== Endogenous peptides in mouse liver (rows 1–316 of 1264) ==

Naturally occurring peptides were extracted from mouse liver without enzymatic digestion and identified by mass spectrometry. Each protein is represented by the endogenous fragments derived from it, so the list reflects which proteins give rise to peptides in the tissue. This was part of a survey of eleven organs and plasma, built to trace which circulating peptides come from which organ.

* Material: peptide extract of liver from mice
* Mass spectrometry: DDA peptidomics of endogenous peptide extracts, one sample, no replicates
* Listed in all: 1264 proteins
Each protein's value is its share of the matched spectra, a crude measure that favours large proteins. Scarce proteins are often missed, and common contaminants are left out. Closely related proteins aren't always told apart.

gene name,accession,description,amount (%)
Hba-a1,Q91VB8,Alpha globin 1,1.7
Gstm1,P10649,Glutathione S-transferase Mu 1,1.7
Scp2,P32020,Sterol carrier protein 2,1.4
Cps1,Q8C196,"Carbamoyl-phosphate synthase [ammonia], mitochondrial",1.3
Gstp1,P19157,Glutathione S-transferase P 1,1.2
Ca3,P16015,Carbonic anhydrase 3,0.99
Hbb-bs,A8DUK4,Beta-globin,0.98
Cox7c,P17665,"Cytochrome c oxidase subunit 7C, mitochondrial",0.82
Rpl6,P47911,Large ribosomal subunit protein eL6,0.8
Ahcy,P50247,Adenosylhomocysteinase,0.79
Tmsb4x,P20065,Thymosin beta-4,0.75
Alad,P10518,Delta-aminolevulinic acid dehydratase,0.75
Serpina1b,P22599,Alpha-1-antitrypsin 1-2,0.74
Bhmt,O35490,Betaine--homocysteine S-methyltransferase 1,0.72
Otc,P11725,"Ornithine transcarbamylase, mitochondrial",0.71
Cat,P24270,Catalase,0.68
Atp5po,Q9DB20,"ATP synthase peripheral stalk subunit OSCP, mitochondrial",0.65
Glul,P15105,Glutamine synthetase,0.61
Fabp1,P12710,"Fatty acid-binding protein, liver",0.61
H2ac4,C0HKE1,Histone H2A type 1-B,0.6
Vdac1,Q60932,Non-selective voltage-gated ion channel VDAC1,0.57
Hadhb,Q99JY0,"Trifunctional enzyme subunit beta, mitochondrial",0.56
Aldh2,P47738,"Aldehyde dehydrogenase, mitochondrial",0.56
Mdh2,P08249,"Malate dehydrogenase, mitochondrial",0.55
Atp5pf,P97450,"ATP synthase peripheral stalk subunit F6, mitochondrial",0.55
Gsta3,P30115,Glutathione S-transferase A3,0.55
Cox6a1,P43024,"Cytochrome c oxidase subunit 6A1, mitochondrial",0.53
Gapdh,P16858,Glyceraldehyde-3-phosphate dehydrogenase,0.51
Dbi,P31786,Acyl-CoA-binding protein,0.49
Hspe1,Q64433,"10 kDa heat shock protein, mitochondrial",0.48
Grhpr,Q91Z53,Glyoxylate reductase/hydroxypyruvate reductase,0.47
Aldob,Q91Y97,Fructose-bisphosphate aldolase B,0.45
Ehhadh,Q9DBM2,Peroxisomal bifunctional enzyme,0.45
Acox1,Q9R0H0,Peroxisomal acyl-coenzyme A oxidase 1,0.43
Suclg2,Q9Z2I8,"Succinate--CoA ligase [GDP-forming] subunit beta, mitochondrial",0.42
Hsd17b4,P51660,Peroxisomal multifunctional enzyme type 2,0.42
Tkt,P40142,Transketolase,0.42
Maob,Q8BW75,Amine oxidase [flavin-containing] B,0.41
Adh1,P00329,Alcohol dehydrogenase 1,0.4
Chchd10,Q7TNL9,Coiled-coil-helix-coiled-coil-helix domain containing 10,0.4
Fga,E9PV24,Fibrinogen alpha chain,0.4
Hadh,Q61425,"Hydroxyacyl-coenzyme A dehydrogenase, mitochondrial",0.4
Acaa2,Q8BWT1,"3-ketoacyl-CoA thiolase, mitochondrial",0.4
Rpl31,P62900,Large ribosomal subunit protein eL31,0.39
Uox,P25688,Uricase,0.38
Atp5f1a,Q03265,"ATP synthase F(1) complex subunit alpha, mitochondrial",0.37
Nipsnap1,O55125,Protein NipSnap homolog 1,0.37
Rpl10a,P53026,Large ribosomal subunit protein uL1,0.36
Hmgcs2,P54869,"Hydroxymethylglutaryl-CoA synthase, mitochondrial",0.36
Ass1,P16460,Argininosuccinate synthase,0.36
Hist2h2aa1,Q6GSS7,Histone H2A type 2-A,0.36
Hadha,Q8BMS1,"Trifunctional enzyme subunit alpha, mitochondrial",0.35
Fbp1,Q9QXD6,"Fructose-1,6-bisphosphatase 1",0.34
Cox6c,Q9CPQ1,Cytochrome c oxidase subunit 6C,0.34
Krt8,P11679,"Keratin, type II cytoskeletal 8",0.33
Hspd1,P63038,"60 kDa heat shock protein, mitochondrial",0.33
Sardh,Q99LB7,"Sarcosine dehydrogenase, mitochondrial",0.32
Bdh1,Q80XN0,"D-beta-hydroxybutyrate dehydrogenase, mitochondrial",0.32
Ces2a,Q8QZR3,Pyrethroid hydrolase Ces2a,0.31
Rps19,Q9CZX8,Small ribosomal subunit protein eS19,0.31
Acaa1b,Q8VCH0,"3-ketoacyl-CoA thiolase B, peroxisomal",0.31
Rpl38,Q9JJI8,Large ribosomal subunit protein eL38,0.3
Man2b1,O09159,Lysosomal alpha-mannosidase,0.3
Atp5f1b,P56480,"ATP synthase F(1) complex catalytic subunit beta, mitochondrial",0.29
Pdia5,Q921X9,Protein disulfide-isomerase A5,0.29
Serpina3k,P07759,Serine protease inhibitor A3K,0.29
Rps2,P25444,Small ribosomal subunit protein uS5,0.28
Pzp,Q61838,Pregnancy zone protein,0.28
Prodh,Q9WU79,"Proline dehydrogenase 1, mitochondrial",0.28
Ndufv3,Q8BK30,"NADH dehydrogenase [ubiquinone] flavoprotein 3, mitochondrial",0.27
Hpd,P49429,4-hydroxyphenylpyruvate dioxygenase,0.27
Rpl13a,P19253,Large ribosomal subunit protein uL13,0.27
Eci2,Q9WUR2,Enoyl-CoA delta isomerase 2,0.27
Iqgap2,Q3UQ44,Ras GTPase-activating-like protein IQGAP2,0.27
Ndufa12,Q7TMF3,NADH dehydrogenase [ubiquinone] 1 alpha subcomplex subunit 12,0.27
Ces3a,Q63880,Carboxylesterase 3A,0.26
Acads,Q07417,"Short-chain specific acyl-CoA dehydrogenase, mitochondrial",0.26
Slc25a10,Q9QZD8,Mitochondrial dicarboxylate carrier,0.26
Cox7a2,P48771,"Cytochrome c oxidase subunit 7A2, mitochondrial",0.26
Rps10,P63325,Small ribosomal subunit protein eS10,0.26
Arg1,Q61176,Arginase-1,0.25
Glud1,P26443,"Glutamate dehydrogenase 1, mitochondrial",0.25
Mat1a,Q91X83,S-adenosylmethionine synthase isoform type-1,0.25
Ndufa4,Q62425,Cytochrome c oxidase subunit NDUFA4,0.25
H2bc9,Q64478,Histone H2B type 1-H,0.24
Apoa2,P09813,Apolipoprotein A-II,0.24
Rpl27,P61358,Large ribosomal subunit protein eL27,0.23
Ndufa9,Q9DC69,"NADH dehydrogenase [ubiquinone] 1 alpha subcomplex subunit 9, mitochondrial",0.23
Aass,Q99K67,"Alpha-aminoadipic semialdehyde synthase, mitochondrial",0.23
H2aj,Q8R1M2,Histone H2A.J,0.23
Alb,P07724,Albumin,0.23
Cycs,P62897,"Cytochrome c, somatic",0.22
Gstm2,P15626,Glutathione S-transferase Mu 2,0.22
Fasn,P19096,Fatty acid synthase,0.22
Rps11,P62281,Small ribosomal subunit protein uS17,0.22
Dap,Q91XC8,Death-associated protein 1,0.21
Suclg1,Q9WUM5,"Succinate--CoA ligase [ADP/GDP-forming] subunit alpha, mitochondrial",0.21
H4c1,P62806,Histone H4,0.21
Acly,Q91V92,ATP-citrate synthase,0.2
Ak3,Q9WTP7,"GTP:AMP phosphotransferase AK3, mitochondrial",0.2
H2ax,P27661,Histone H2AX,0.2
Ces1f,Q91WU0,Carboxylesterase 1F,0.2
Cyc1,Q9D0M3,"Cytochrome c1, heme protein, mitochondrial",0.2
Ugt1a1,Q63886,UDP-glucuronosyltransferase 1A1,0.2
Acat1,Q8QZT1,"Acetyl-CoA acetyltransferase, mitochondrial",0.2
Retsat,Q64FW2,"All-trans-retinol 13,14-reductase",0.2
Slc25a13,Q9QXX4,"Electrogenic aspartate/glutamate antiporter SLC25A13, mitochondrial",0.2
Acsl5,Q8JZR0,Long-chain-fatty-acid--CoA ligase 5,0.2
Fmo5,P97872,Flavin-containing monooxygenase 5,0.2
Aldh4a1,Q8CHT0,"Delta-1-pyrroline-5-carboxylate dehydrogenase, mitochondrial",0.19
Uqcrfs1,Q9CR68,"Cytochrome b-c1 complex subunit Rieske, mitochondrial",0.19
Lipa,Q9Z0M5,Lysosomal acid lipase/cholesteryl ester hydrolase,0.19
Rps15a,P62245,Small ribosomal subunit protein uS8,0.19
Acsl1,P41216,Long-chain-fatty-acid--CoA ligase 1,0.18
Rpl29,P47915,Large ribosomal subunit protein eL29,0.18
Kynu,Q9CXF0,Kynureninase,0.18
Rpl30,P62889,Large ribosomal subunit protein eL30,0.18
Rps20,P60867,Small ribosomal subunit protein uS10,0.18
Ftl1,P29391,Ferritin light chain 1,0.18
Serpinc1,P32261,Antithrombin-III,0.18
Slc25a5,P51881,ADP/ATP translocase 2,0.17
Akr1a1,Q9JII6,Aldo-keto reductase family 1 member A1,0.17
Ptms,Q9D0J8,Parathymosin,0.17
Rida,P52760,2-iminobutanoate/2-iminopropanoate deaminase,0.17
Rps5,P97461,Small ribosomal subunit protein uS7,0.17
Rpl7a,P12970,Large ribosomal subunit protein eL8,0.17
Cyp3a11,Q64459,Cytochrome P450 3A11,0.17
Pgk1,P09411,Phosphoglycerate kinase 1,0.17
Cox4i1,P19783,"Cytochrome c oxidase subunit 4 isoform 1, mitochondrial",0.17
Hspa5,P20029,Endoplasmic reticulum chaperone BiP,0.17
Rpl19,P84099,Large ribosomal subunit protein eL19,0.17
Pter,Q60866,N-acetyltaurine hydrolase,0.16
Uqcr10,Q8R1I1,Cytochrome b-c1 complex subunit 9,0.16
Ybx1,P62960,Y-box-binding protein 1,0.16
Gsta2,P10648,Glutathione S-transferase A2,0.16
Gcdh,Q60759,"Glutaryl-CoA dehydrogenase, mitochondrial",0.16
Blvrb,Q923D2,Flavin reductase (NADPH),0.16
Calr,P14211,Calreticulin,0.16
Ces1d,Q8VCT4,Carboxylesterase 1D,0.16
Ak2,Q9WTP6,"Adenylate kinase 2, mitochondrial",0.16
Hmgn1,P18608,Non-histone chromosomal protein HMG-14,0.16
Rps27a,P62983,Ubiquitin-ribosomal protein eS31 fusion protein,0.16
Got2,P05202,"Aspartate aminotransferase, mitochondrial",0.16
Oat,P29758,"Ornithine aminotransferase, mitochondrial",0.16
Atox1,O08997,Copper transport protein ATOX1,0.15
Rps28,P62858,Small ribosomal subunit protein eS28,0.15
Prdx1,P35700,Peroxiredoxin-1,0.15
Gstm3,P19639,Glutathione S-transferase Mu 3,0.15
Rps29,P62274,Small ribosomal subunit protein uS14,0.15
Gldc,Q91W43,"Glycine dehydrogenase (decarboxylating), mitochondrial",0.15
Uqcrb,Q9D855,Cytochrome b-c1 complex subunit 7,0.15
Ctsd,P18242,Cathepsin D,0.15
Mtarc2,Q922Q1,Mitochondrial amidoxime reducing component 2,0.15
Krt18,P05784,"Keratin, type I cytoskeletal 18",0.15
Hibadh,Q99L13,"3-hydroxyisobutyrate dehydrogenase, mitochondrial",0.15
Pecr,Q99MZ7,Peroxisomal trans-2-enoyl-CoA reductase,0.14
Rps23,P62267,Small ribosomal subunit protein uS12,0.14
Sqor,Q9R112,"Sulfide:quinone oxidoreductase, mitochondrial",0.14
Samm50,Q8BGH2,Sorting and assembly machinery component 50 homolog,0.14
Lactb2,Q99KR3,Endoribonuclease LACTB2,0.14
Nat8f2,Q8CHQ9,N-acetyltransferase family 8 member 2,0.14
Apoa1,Q00623,Apolipoprotein A-I,0.14
Dcxr,Q91X52,L-xylulose reductase,0.14
Pah,P16331,Phenylalanine-4-hydroxylase,0.14
Mmut,P16332,"Methylmalonyl-CoA mutase, mitochondrial",0.14
Rgn,Q64374,Regucalcin,0.14
Pc,Q05920,"Pyruvate carboxylase, mitochondrial",0.14
Arpc3,Q9JM76,Actin-related protein 2/3 complex subunit 3,0.14
Echs1,Q8BH95,"Enoyl-CoA hydratase, mitochondrial",0.14
Vim,P20152,Vimentin,0.14
Fau,P62862,Ubiquitin-like FUBI-ribosomal protein eS30 fusion protein,0.14
Glyctk,Q8QZY2,Glycerate kinase,0.14
Rps3,P62908,Small ribosomal subunit protein uS3,0.14
Sod1,P08228,Superoxide dismutase [Cu-Zn],0.13
Atp5f1e,P56382,"ATP synthase F(1) complex subunit epsilon, mitochondrial",0.13
Rps18,P62270,Small ribosomal subunit protein uS13,0.13
Cox7b,P56393,"Cytochrome c oxidase subunit 7B, mitochondrial",0.13
Tst,P52196,Thiosulfate sulfurtransferase,0.13
Ykt6,Q9CQW1,Synaptobrevin homolog YKT6,0.13
Slc27a5,Q4LDG0,Long-chain fatty acid transport protein 5,0.13
Tpp1,O89023,Tripeptidyl-peptidase 1,0.13
Gstk1,Q9DCM2,Glutathione S-transferase kappa 1,0.13
Rps25,P62852,Small ribosomal subunit protein eS25,0.13
Scpep1,Q920A5,Retinoid-inducible serine carboxypeptidase,0.13
Serbp1,Q9CY58,SERPINE1 mRNA-binding protein 1,0.13
Vcp,Q01853,Transitional endoplasmic reticulum ATPase,0.13
Cyp27a1,Q9DBG1,"Sterol 26-hydroxylase, mitochondrial",0.13
Psmd7,P26516,26S proteasome non-ATPase regulatory subunit 7,0.13
Agl,F8VPN4,Glycogen debranching enzyme,0.13
Gpi,P06745,Glucose-6-phosphate isomerase,0.13
Aurkaip1,Q9DCJ7,Small ribosomal subunit protein mS38,0.13
Cltb,Q6IRU5,Clathrin light chain B,0.12
Vdac2,Q60930,Non-selective voltage-gated ion channel VDAC2,0.12
Uqcrc2,Q9DB77,"Cytochrome b-c1 complex subunit 2, mitochondrial",0.12
Inmt,P40936,Indolethylamine N-methyltransferase,0.12
Cldn3,Q9Z0G9,Claudin-3,0.12
Snd1,Q78PY7,Staphylococcal nuclease domain-containing protein 1,0.12
Acadvl,P50544,"Very long-chain specific acyl-CoA dehydrogenase, mitochondrial",0.12
Chchd2,Q9D1L0,Coiled-coil-helix-coiled-coil-helix domain-containing protein 2,0.12
Mrpl12,Q9DB15,Large ribosomal subunit protein bL12m,0.12
Akr1c6,P70694,Estradiol 17 beta-dehydrogenase 5,0.12
Tmsb10,Q6ZWY8,Thymosin beta-10,0.12
Mpc1,P63030,Mitochondrial pyruvate carrier 1,0.12
Smdt1,Q9DB10,"Essential MCU regulator, mitochondrial",0.12
Man2b2,O54782,Epididymis-specific alpha-mannosidase,0.12
Mgst1,Q91VS7,Microsomal glutathione S-transferase 1,0.12
Ddost,O54734,Dolichyl-diphosphooligosaccharide--protein glycosyltransferase 48 kDa subunit,0.12
Eef1a1,P10126,Elongation factor 1-alpha 1,0.12
Apoe,P08226,Apolipoprotein E,0.12
Kmo,Q91WN4,Kynurenine 3-monooxygenase,0.12
Bphl,Q8R164,Serine hydrolase BPHL,0.12
Sord,Q64442,Sorbitol dehydrogenase,0.12
Phb2,O35129,Prohibitin-2,0.12
Aox3,G3X982,Aldehyde oxidase 3,0.11
Dars1,Q922B2,"Aspartate--tRNA ligase, cytoplasmic",0.11
Prodh2,Q8VCZ9,Hydroxyproline dehydrogenase,0.11
Msrb1,Q9JLC3,Methionine-R-sulfoxide reductase B1,0.11
Dhrs1,Q99L04,Dehydrogenase/reductase SDR family member 1,0.11
Tpi1,P17751,Triosephosphate isomerase,0.11
Rps24,P62849,Small ribosomal subunit protein eS24,0.11
Ftcd,Q91XD4,Formimidoyltransferase-cyclodeaminase,0.11
Keg1,Q9DCY0,Glycine N-acyltransferase-like protein Keg1,0.11
Hspa9,P38647,"Stress-70 protein, mitochondrial",0.11
Psmd3,P14685,26S proteasome non-ATPase regulatory subunit 3,0.11
Pgrmc1,O55022,Membrane-associated progesterone receptor component 1,0.11
Pygl,Q9ET01,"Glycogen phosphorylase, liver form",0.11
Ptma,P26350,Prothymosin alpha,0.11
Q91V76,Q91V76,Ester hydrolase C11orf54 homolog,0.11
Aco1,P28271,Cytoplasmic aconitate hydratase,0.11
Sec61b,Q9CQS8,Protein transport protein Sec61 subunit beta,0.11
Asgr1,P34927,Asialoglycoprotein receptor 1,0.11
Rpl13,P47963,Large ribosomal subunit protein eL13,0.11
Cox8a,Q64445,"Cytochrome c oxidase subunit 8A, mitochondrial",0.11
Mpc2,Q9D023,Mitochondrial pyruvate carrier 2,0.11
Slc25a22,Q9D6M3,Mitochondrial glutamate carrier 1,0.11
Hnrnpu,Q8VEK3,Heterogeneous nuclear ribonucleoprotein U,0.11
Ephx2,P34914,Bifunctional epoxide hydrolase 2,0.11
Vdac3,Q60931,Non-selective voltage-gated ion channel VDAC3,0.1
Crot,Q9DC50,Peroxisomal carnitine O-octanoyltransferase,0.1
Pccb,Q99MN9,"Propionyl-CoA carboxylase beta chain, mitochondrial",0.1
Rps3a,P97351,Small ribosomal subunit protein eS1,0.1
Snrpd2,P62317,Small nuclear ribonucleoprotein Sm D2,0.1
Rps4x,P62702,Small ribosomal subunit protein eS4,0.1
Cox5b,P19536,"Cytochrome c oxidase subunit 5B, mitochondrial",0.1
Cpt1a,P97742,"Carnitine O-palmitoyltransferase 1, liver isoform",0.1
Rpl7,P14148,Large ribosomal subunit protein uL30,0.1
Uqcrq,Q9CQ69,Cytochrome b-c1 complex subunit 8,0.1
B2m,P01887,Beta-2-microglobulin,0.1
Taco1,Q8K0Z7,Translational activator of cytochrome c oxidase 1,0.1
Mttp,O08601,Microsomal triglyceride transfer protein large subunit,0.099
Cox6b1,P56391,Cytochrome c oxidase subunit 6B1,0.099
Fkbp3,Q62446,Peptidyl-prolyl cis-trans isomerase FKBP3,0.099
Cyp4a12a,Q91WL5,Cytochrome P450 4A12A,0.099
Sdhaf4,Q8BTE0,"Succinate dehydrogenase assembly factor 4, mitochondrial",0.099
Mrpl27,Q99N92,Large ribosomal subunit protein bL27m,0.097
Rps17,P63276,Small ribosomal subunit protein eS17,0.097
Ctsb,P10605,Cathepsin B,0.097
Gstm4,Q8R5I6,Glutathione S-transferase Mu 4,0.095
Ssr2,Q9CPW5,Translocon-associated protein subunit beta,0.095
Mrps18b,Q99N84,Small ribosomal subunit protein mS40,0.095
Ndufs5,Q99LY9,NADH dehydrogenase [ubiquinone] iron-sulfur protein 5,0.095
Thumpd3,P97770,tRNA (guanine(6)-N(2))-methyltransferase THUMP3,0.095
H2ac20,Q64523,Histone H2A type 2-C,0.095
Ankfy1,Q810B6,Rabankyrin-5,0.092
Sdhb,Q9CQA3,"Succinate dehydrogenase [ubiquinone] iron-sulfur subunit, mitochondrial",0.092
Copa,Q8CIE6,Coatomer subunit alpha,0.092
Ctsa,P16675,Lysosomal protective protein,0.092
Lyrm4,Q8K215,LYR motif-containing protein 4,0.092
Ugt2b17,P17717,UDP-glucuronosyltransferase 2B17,0.092
Mrps16,Q9CPX7,Small ribosomal subunit protein bS16m,0.09
Coq6,Q8R1S0,"Ubiquinone biosynthesis monooxygenase COQ6, mitochondrial",0.09
Mug1,P28665,Murinoglobulin-1,0.09
Acsm1,Q91VA0,"Acyl-coenzyme A synthetase ACSM1, mitochondrial",0.09
Eci1,P42125,"Enoyl-CoA delta isomerase 1, mitochondrial",0.09
Hyou1,Q9JKR6,Hypoxia up-regulated protein 1,0.087
Rps15,P62843,Small ribosomal subunit protein uS19,0.087
Mrps5,Q99N87,Small ribosomal subunit protein uS5m,0.087
Mthfd1,Q922D8,"C-1-tetrahydrofolate synthase, cytoplasmic",0.087
Ephx1,Q9D379,Epoxide hydrolase 1,0.085
Tmem126a,Q9D8Y1,Transmembrane protein 126A,0.085
D8Ertd738e,Q8R1F0,Leydig cell tumor 10 kDa protein homolog,0.085
Abat,P61922,"4-aminobutyrate aminotransferase, mitochondrial",0.085
Dync1h1,Q9JHU4,Cytoplasmic dynein 1 heavy chain 1,0.085
Tomm7,Q9D173,Mitochondrial import receptor subunit TOM7 homolog,0.083
Ndufb8,Q9D6J5,"NADH dehydrogenase [ubiquinone] 1 beta subcomplex subunit 8, mitochondrial",0.083
Ces3b,Q8VCU1,Carboxylesterase 3B,0.083
Glrx5,Q80Y14,"Glutaredoxin-related protein 5, mitochondrial",0.083
Tbl2,Q9R099,Transducin beta-like protein 2,0.083
Dnajc3,Q91YW3,DnaJ homolog subfamily C member 3,0.083
Ppa2,Q91VM9,"Inorganic pyrophosphatase 2, mitochondrial",0.083
Slirp,Q9D8T7,"SRA stem-loop-interacting RNA-binding protein, mitochondrial",0.083
Polr2l,P62876,"DNA-directed RNA polymerases I, II, and III subunit RPABC5",0.083
Dlst,Q9D2G2,"Dihydrolipoyllysine-residue succinyltransferase component of 2-oxoglutarate dehydrogenase complex, mitochondrial",0.083
Cbs,Q91WT9,Cystathionine beta-synthase,0.083
Mrpl11,Q9CQF0,Large ribosomal subunit protein uL11m,0.08
Ttr,P07309,Transthyretin,0.08
Adk,P55264,Adenosine kinase,0.08
Apoc1,P34928,Apolipoprotein C-I,0.08
Gstz1,Q9WVL0,Maleylacetoacetate isomerase,0.08
Ctsl,P06797,Procathepsin L,0.08
Rpl37a,P61514,Large ribosomal subunit protein eL43,0.08
H3-3a,P84244,Histone H3.3,0.08
Clpp,O88696,"ATP-dependent Clp protease proteolytic subunit, mitochondrial",0.08
Cyp7b1,Q60991,Cytochrome P450 7B1,0.08
Rpl18,P35980,Large ribosomal subunit protein eL18,0.08
Elovl5,Q8BHI7,Very long chain fatty acid elongase 5,0.078
Ndufa11,Q9D8B4,NADH dehydrogenase [ubiquinone] 1 alpha subcomplex subunit 11,0.078
Txndc5,Q91W90,Thioredoxin domain-containing protein 5,0.078
Fcgr2,P08101,Low affinity immunoglobulin gamma Fc region receptor II,0.078
Cth,Q8VCN5,Cystathionine gamma-lyase,0.078
Coq8a,Q60936,"Atypical kinase COQ8A, mitochondrial",0.078
Csnk2b,P67871,Casein kinase II subunit beta,0.078
Ndufb1,P0DN34,NADH dehydrogenase [ubiquinone] 1 beta subcomplex subunit 1,0.078
Acta1,P68134,"Actin, alpha skeletal muscle",0.076
Mtres1,Q9CQF4,Mitochondrial transcription rescue factor 1,0.076
Nme2,Q01768,Nucleoside diphosphate kinase B,0.076

Urea cycle enzymes (Cps1, Otc, Ass1), methionine cycle enzymes (Bhmt, Ahcy), Fabp1 and peroxisomal beta-oxidation enzymes (Acox1, Ehhadh, Hsd17b4) mark this as liver. Alpha globin ranks at the top because the organ retains blood. Rank reflects how many peptide fragments a protein yields, which depends on turnover and processing as well as on abundance.